**Saccharomyces cerevisiae TOH1 (Probable circularly permuted 1,3-beta-glucanase YJL171C)**

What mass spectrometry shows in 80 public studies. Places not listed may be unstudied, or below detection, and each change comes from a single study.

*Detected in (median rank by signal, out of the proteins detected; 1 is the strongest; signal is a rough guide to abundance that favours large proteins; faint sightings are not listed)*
colonies | #940 of 2500 (1 study)
cultured cells | #1100 of 3200 (68 studies, middle half 830 to 1400)
meiotic cells | #1400 of 2600 (1 study)

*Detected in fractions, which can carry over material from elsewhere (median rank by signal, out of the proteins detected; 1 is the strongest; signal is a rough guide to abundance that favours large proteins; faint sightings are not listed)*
cultured cells, vacuolar membrane | #69 of 2600 (1 study)
cultured cells, nucleus | #310 of 3300 (1 study)
cultured cells, 6,000 g pellet | #380 of 4000 (1 study)
cultured cells, vacuoles | #280 of 2000 (2 studies, 150 to 410)
cultured cells, 12,000 g pellet | #470 of 3600 (1 study)
cultured cells, 1,000 g pellet | #510 of 3900 (1 study)
cultured cells, 3,000 g pellet | #630 of 3900 (1 study)
cultured cells, insoluble fraction | #610 of 3300 (1 study)
cultured cells, mitochondria | #650 of 3000 (3 studies, 140 to 700)

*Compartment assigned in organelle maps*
plasma membrane | yeast cells

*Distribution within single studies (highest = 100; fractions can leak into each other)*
fractions of cultured cells: ER membranes, Rtn1 immunoisolation 100, carbonate-washed membranes 96, crude membranes 38, whole 22
fractions of cultured cells: 100 kDa filter retentate 100, 50 kDa filter retentate 14
fractions of cultured cells: 6,000 g pellet 100, 1,000 g pellet 84, 3,000 g pellet 66, 12,000 g pellet 66, down to 78,000 g pellet 1

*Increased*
tunicamycin (4 h) vs untreated, in wild-type Saccharomyces cerevisiae cells grown in SCD medium: 5.2-fold (n=4)
tunicamycin (4 h) vs untreated, in rpn4 deletion cells, in wild-type Saccharomyces cerevisiae cells grown in SCD medium: 2.3-fold (n=4)
nitrogen limitation (C/N 30) vs carbon limitation, in Saccharomyces cerevisiae chemostat cultures at dilution rate 0.2 per hour: 1.5-fold (n=2)
nitrogen limitation (C/N 50) vs carbon limitation, in Saccharomyces cerevisiae chemostat cultures at dilution rate 0.2 per hour: 2-fold (n=2)
replicatively aged vs young cells, both in normal 2% dextrose, in whole-cell extracts of Saccharomyces cerevisiae cells sorted by replicative age: 4.7-fold (n=3)
42 °C for 60 min vs 25 °C, Hsf1-depleted Msn2/4-deleted cells, in Saccharomyces cerevisiae cells: 2.6-fold (n=3)
PAN3 deletion vs wild type, in Saccharomyces cerevisiae cells: 1.6-fold (n=4)
2 ug/ml tunicamycin (3 h) vs untreated, in whole-cell homogenate of Saccharomyces cerevisiae (strain SSY122) cells grown in SCD medium: 2.9-fold (n=3)

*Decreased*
Hsf1 depletion with Msn2/Msn4 deletion vs wild type, at 37 °C for 60 min, in Saccharomyces cerevisiae cells: 1.6-fold (n=3)
48 h vs 24 h of growth, wild type, in Saccharomyces cerevisiae whole-cell lysates from liquid culture: 9-fold (n=4)
desiccated and rehydrated soluble fraction vs total lysate, in clarified lysate of Saccharomyces cerevisiae BY4742 cells from log-phase culture: 2.4-fold (n=3)
oleate vs glucose as carbon source, in whole cells of Saccharomyces cerevisiae strain BY4741: 2.5-fold (n=4)

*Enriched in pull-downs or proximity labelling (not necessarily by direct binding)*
eGFP-Atg8 pull-down (wild-type Ede1) vs untagged control, in anti-GFP pull-downs from rapamycin-treated Saccharomyces cerevisiae cells: 4.3-fold (n=4)